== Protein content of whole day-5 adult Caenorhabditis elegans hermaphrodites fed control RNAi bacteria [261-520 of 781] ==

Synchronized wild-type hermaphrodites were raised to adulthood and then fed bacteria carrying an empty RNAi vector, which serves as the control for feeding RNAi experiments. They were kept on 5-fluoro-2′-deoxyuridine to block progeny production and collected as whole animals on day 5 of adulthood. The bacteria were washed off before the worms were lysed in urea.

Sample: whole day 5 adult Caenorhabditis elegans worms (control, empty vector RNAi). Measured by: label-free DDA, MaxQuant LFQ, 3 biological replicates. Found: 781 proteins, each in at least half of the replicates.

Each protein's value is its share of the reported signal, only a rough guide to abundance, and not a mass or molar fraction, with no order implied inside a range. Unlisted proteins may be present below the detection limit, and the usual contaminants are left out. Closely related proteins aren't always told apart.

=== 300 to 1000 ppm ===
P-type domain-containing protein (aagr-2); Fatty Acid CoA Synthetase family (acs-11); Actin (act-5); adenosine deaminase (adah-1); Fructose-bisphosphate aldolase 1 (aldo-1); Probable methylmalonate-semialdehyde/malonate-semialdehyde dehydrogenase [acylating], mitochondrial (alh-8); Chromatin target of PRMT1 protein C-terminal domain-containing protein (aly-3); Arrestin C-terminal-like domain-containing protein (arrd-25); ATP synthase-coupling factor 6, mitochondrial (atp-4); Uncharacterized protein (B0379.1); Bacterial colonization factor (bcf-1); Protein bicaudal D homolog (bicd-1); Lipoprotein (C01G6.3); AIP3 domain-containing protein (C14F11.4); MYG1 protein C27H6.8 (C27H6.8); Eukaryotic translation initiation factor 5 (C37C3.2); Chitin-binding domain protein cbd-1 (cbd-1); T-complex protein 1 subunit alpha (cct-1); DUF19 domain-containing protein (CELE_D1086.11); T20D4.11-like domain-containing protein (CELE_D1086.3); Abnormal cell migration protein 18-like fibronectin type I domain-containing protein (CELE_F25E2.2); B30.2/SPRY domain-containing protein (CELE_F45D11.15); AMPK1_CBM domain-containing protein (CELE_F46H5.7); RNA-binding protein 6 (CELE_F53B3.6).
Abnormal cell migration protein 18-like fibronectin type I domain-containing protein (CELE_T10G3.3); VWFA domain-containing protein (CELE_T19D12.4); Hypoxia up-regulated protein 1 (CELE_T24H7.2); Chitin-binding type-2 domain-containing protein (CELE_Y45F10B.13); DUF148 domain-containing protein (CELE_Y47G6A.15); Homeobox protein cut-like (CELE_Y56A3A.7); Glucosidase 2 subunit beta (CELE_ZK1307.8); PDZ domain-containing protein (CELE_ZK1321.4); CSD domain-containing protein (cey-4); Probable clathrin heavy chain 1 (chc-1); MICOS complex subunit MIC19 (chch-3); Chromodomain and Helicase Domain protein (chd-7); Iron-binding zinc finger CDGSH type domain-containing protein (cisd-1); CLE-1C protein (cle-1); Probable coatomer subunit delta (copd-1); Cathepsin B-like cysteine proteinase 4 (cpr-4); Copper transport protein ATOX1 (cuc-1); Peptidyl-prolyl cis-trans isomerase 5 (cyn-5); Cytochrome b5 heme-binding domain-containing protein (cytb-5.2); Aspartate--tRNA ligase, cytoplasmic (dars-1); Vinculin (deb-1); Dauer Up-Regulated (dur-1); EF-hand domain-containing protein (efhd-1); Eukaryotic translation initiation factor 3 subunit A (egl-45).
Eukaryotic translation initiation factor 4C (eif-1.a); Eukaryotic translation initiation factor 3 subunit C (eif-3.C); Enolase (enol-1); mRNA stability protein (ensa-1); Laminin-like protein epi-1 (epi-1); SH3 domain-containing protein (eps-8); Uncharacterized protein F07F6.4 (F07F6.4); Uncharacterized protein F15G9.1 (F15G9.1); Probable electron transfer flavoprotein subunit alpha, mitochondrial (F27D4.1); FAM161 homolog famh-136 (famh-136); Fatty-acid and retinol-binding protein 1 (far-6); Fatty acid synthase (fasn-1); Peptidyl-prolyl cis-trans isomerase (fkb-5); Moesin/ezrin/radixin homolog 1 (frm-1); K Homology domain-containing protein (fubl-1); Glycine--tRNA ligase (gars-1); Rab GDP dissociation inhibitor (gdi-1); GEX Interacting protein (gei-15); Aspartate aminotransferase, cytoplasmic (got-1.2); Gelsolin-like protein 1 (gsnl-1); Probable glutathione S-transferase 7 (gst-7); Ig-like domain-containing protein (him-4); C-type LECtin (hrg-11.2); Heat shock protein 110 (hsp-110).
Heat shock 70 kDa protein C (hsp-3); Histone H2A.V (htz-1); Eukaryotic translation initiation factor 5A-2 (iff-2); Importin N-terminal domain-containing protein (imb-3); MICOS complex subunit MIC60-1 (immt-1); UPF0046 protein K07C11.7 (K07C11.7); Putative serine protease K12H4.7 (K12H4.7); cAMP-dependent protein kinase regulatory subunit (kin-2); VWFA domain-containing protein (kola-4); Kynureninase (kynu-1); Fatty acid-binding protein homolog 1 (lbp-1); Galectin (lec-4); LEM protein 2 (lem-2); Lipase lipl-5 (lipl-5); LAMP family protein lmp-1 (lmp-1); U6 snRNA-associated Sm-like protein LSm7 (lsm-7); Isochorismatase domain-containing protein 1 (marb-1); Asparagine--tRNA ligase, cytoplasmic (nars-1); NADH dehydrogenase [ubiquinone] 1 alpha subcomplex subunit 7 (ndua-7); NADH dehydrogenase [ubiquinone] 1 alpha subcomplex subunit 8 (ndua-8); Complex I-B14.7 (nduf-11); Annexin (nex-1); Annexin (nex-3); Sodium/potassium-transporting ATPase subunit beta-1 (nkb-1).
SPARC (ost-1); Integrin beta pat-3 (pat-3); Paralyzed arrest at two-fold protein 6 (pat-6); Putative pterin-4-alpha-carbinolamine dehydratase (pcbd-1); Phosphoenolpyruvate carboxykinase [GTP] (pck-2); Protein disulfide-isomerase (pdi-3); Probable phosphoglycerate kinase (pgk-1); Protein phosphatase ppm-1.G (ppm-1.G); Prion-like-(Q/N-rich)-domain-bearing protein (pqn-24); Prion-like (glutamine/asparagine-rich) domain bearing protein pqn-59 (pqn-59); Pyruvate kinase (pyk-1); Large ribosomal subunit protein eL42 (rpl-36A); Large ribosomal subunit protein uL6 (rpl-9); Large ribosomal subunit protein uL10 (rplp-0); 26S proteasome non-ATPase regulatory subunit 6 (rpn-7); Small ribosomal subunit protein uS2 (rps-0); Ribosomal Protein, Small subunit (rps-15a); Small ribosomal subunit protein eS1 (rps-3A); Fibronectin type-III domain-containing protein (sax-7); Secretory carrier-associated membrane protein (scm-1); Skp1-related protein (skr-1); Small nuclear ribonucleoprotein Sm D3 (snr-1); Sorting nexin-3 (snx-3); Serpin domain-containing protein (srp-2).
Serine or cysteine protease inhibitor (srp-7); Succinate--CoA ligase [ADP-forming] subunit beta, mitochondrial (suca-1); Tubulin beta chain (tbb-1); transketolase (tkt-1); FERM domain-containing protein (tln-1); Troponin I 4 (tni-4); Troponin T, skeletal muscle (tnt-4); Triosephosphate isomerase (tpi-1); Peptidase S1 domain-containing protein (try-14); Transthyretin-like family protein (ttr-17); Transthyretin-like family protein (ttr-18); SUMO-conjugating enzyme UBC9 (ubc-9); Tryptophan--tRNA ligase, cytoplasmic (wars-1); Putative phospholipase B-like 1 (Y37D8A.2); Probable urocanate hydratase (Y51H4A.7); Uncharacterized protein ZC412.3 (ZC412.3); Ig-like domain-containing protein (zig-11).

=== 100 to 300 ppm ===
Endoplasmic reticulum transmembrane protein (4D656); Alanine--tRNA ligase, cytoplasmic (aars-2); Cytoplasmic aconitate hydratase (aco-1); 10-formyltetrahydrofolate dehydrogenase (alh-3); AMP deaminase (ampd-1); Amphiphysin (amph-1); Bublin coiled-coil protein (bbln-1); Bypass of Response to Pheromone in yeast (brp-1); BPTI/Kunitz inhibitor domain-containing protein C02F12.5 (C02F12.5); Protein sleepless (C15H9.9); Uncharacterized helicase C28H8.3 (C28H8.3); EF-hand domain-containing protein (cal-5); F-actin-capping protein subunit alpha (cap-1); Protein CASC3 (casc-3); T-complex protein 1 subunit zeta (cct-6); K Homology domain-containing protein (CELE_E02D9.1); Transmembrane protein (CELE_F17H10.2); Expressed conserved protein (CELE_F40F8.5); Insulin-degrading enzyme (CELE_F44E7.4); fumarate reductase (NADH) (CELE_F48E8.3); C2H2-type domain-containing protein (CELE_F54D8.6).
DUF19 domain-containing protein (CELE_F55B11.3); Nulp1-pending protein (CELE_K07A12.1); formate--tetrahydrofolate ligase (CELE_K07E3.4); IgGFc-binding protein-like (CELE_T01D3.6); Uncharacterized protein (CELE_W01F3.2); glutamate synthase (NADH) (CELE_W07E11.1); TransThyretin-Related family domain (CELE_Y37H2A.13); Late endosomal/lysosomal adaptor and MAPK and MTOR activator 1 (CELE_Y45G5AL.1); S-formylglutathione hydrolase (CELE_Y48G10A.1); 63 kDa sperm flagellar membrane protein (CELE_ZC247.1); CSD domain-containing protein (cey-1); Chitinase-like protein C25A8.4 (cht-3); Deleted in malignant brain tumors 1 protein-like (clec-42); C-type lectin domain-containing protein (clec-65); Probable coatomer subunit gamma (copg-1); Cytochrome oxidase c subunit VIb (cox-6b); Cystatin cpi-1 (cpi-1); Serine carboxypeptidase ctsa-4.1 (ctsa-4.1); 17S U2 SnRNP complex component HTATSF1 (cus-2); Cytochrome b5 (cytb-5.1); Amiloride-sensitive sodium channel (del-6).
glutamate--tRNA ligase (ears-1); Trifunctional enzyme subunit alpha, mitochondrial (ech-1.2); Eukaryotic translation initiation factor 2A (eif-2A); Eukaryotic translation initiation factor 3 subunit D (eif-3.D); Eukaryotic translation initiation factor 3 subunit G (eif-3.G); Phosphate carrier protein, mitochondrial (F01G4.6); Uncharacterized protein F13E6.1 (F13E6.1); Zinc finger CCCH domain-containing protein 15 homolog (F27D4.4); K Homology domain-containing protein (fubl-2); Probable NADH dehydrogenase [ubiquinone] iron-sulfur protein 2, mitochondrial (gas-1); Valine--tRNA ligase (glp-4); Excitatory amino acid transporter (glt-1); Probable glycerol-3-phosphate dehydrogenase 2 (gpdh-2); GYF domain-containing protein gyf-1 (gyf-1); HoloCentric chromosome binding Protein (hcp-2); Cadherin-related hmr-1 (hmr-1); 4-hydroxyphenylpyruvate dioxygenase (hpd-1); Heterogeneous nuclear ribonucleoprotein A1 (hrpa-1); Heterogeneous nuclear ribonucleoprotein K homolog (hrpk-1); RRM domain-containing protein (hrpr-1); Protein hsr-9 (hsr-9).
MIF4G domain-containing protein (ifg-1); Intermediate Filament Organize (ifo-1); Innexin-3 (inx-3); Lysine--tRNA ligase (kars-1); KASH (Klarsicht/ANC-1/Syne Homology) Domain Protein (kdp-1); Microtubule-associated protein futsch (maph-1.2); Calcium-transporting ATPase (mca-3); Methylcrotonoyl-CoA carboxylase subunit alpha, mitochondrial (mccc-1); Protein mel-28 (mel-28); MO25-like protein 2 (mop-25.2); Transmembrane matrix receptor MUP-4 (mup-4); NCK (Non-Catalytic region of tyrosine Kinase) adaptor protein family (nck-1); Calx-beta domain-containing protein (ncx-1); Probable NADH dehydrogenase [ubiquinone] 1 alpha subcomplex subunit 12 (ndua-12); NADH dehydrogenase [ubiquinone] iron-sulfur protein 5 (nduf-5); Ubiquitin-like protein NEDD8 (ned-8); Nidogen (nid-1); 26S rRNA (cytosine-C(5))-methyltransferase nsun-1 (nsun-1); NUCleoBindin homolog (nucb-1); Nuclear migration protein nudC (nud-1); NADH-ubiquinone oxidoreductase 75 kDa subunit, mitochondrial (nuo-5).
Puromycin-sensitive aminopeptidase (pam-1); Integrin-linked protein kinase homolog pat-4 (pat-4); Probable prefoldin subunit 6 (pfd-6); ATP-dependent 6-phosphofructokinase 1 (pfk-1.1); phosphoglucomutase (alpha-D-glucose-1,6-bisphosphate-dependent) (pgm-1); D-3-phosphoglycerate dehydrogenase (phdh-1); Transcriptional activator plp-1 (plp-1); Pre-RNA processing 21 (prp-21); Aminoacylase-1 (Q17686); Small ribosomal subunit protein RACK1 (rack-1); Dolichyl-diphosphooligosaccharide--protein glycosyltransferase subunit 1 (ribo-1); RNAi-Induced Longevity (ril-1); TPR_REGION domain-containing protein (rmd-2); RNA-binding protein rnp-4 (rnp-4); PCI domain-containing protein (rpn-5); 26S proteasome non-ATPase regulatory subunit 13 (rpn-9); Small ribosomal subunit protein uS19 (rps-15); Small ribosomal subunit protein eS8 (rps-8); 26S proteasome regulatory subunit 7 (rpt-1); Probable 26S proteasome regulatory subunit 4 (rpt-2); Probable 26S proteasome regulatory subunit 6B (rpt-3).
SCP domain-containing protein (scl-2); sec-61; Branchpoint-bridging protein (sfa-1); Peroxidase skpo-1 (skpo-1); SNU (Yeast Small NUclear ribonucleoprotein associated) homolog (snu-66); Signal recognition particle subunit SRP72 (srpa-72); Serrate RNA effector molecule homolog (srrt-1); Stress-induced-phosphoprotein 1 (sti-1); Protein phosphatase inhibitor 2 (szy-2); Putative aminopeptidase-2 (T16G12.1); Inosine-5'-monophosphate dehydrogenase (T22D1.3); 6-phosphogluconate dehydrogenase, decarboxylating (T25B9.9); Elongation factor Tu, mitochondrial (tufm-1); Splicing factor U2AF 65 kDa subunit (uaf-1); Voltage-dependent calcium channel unc-36 (unc-36); Probable voltage-dependent anion-selective channel (vdac-1); Protein vem-1 (vem-1); Putative phospholipase B-like 3 (Y54F10AM.8).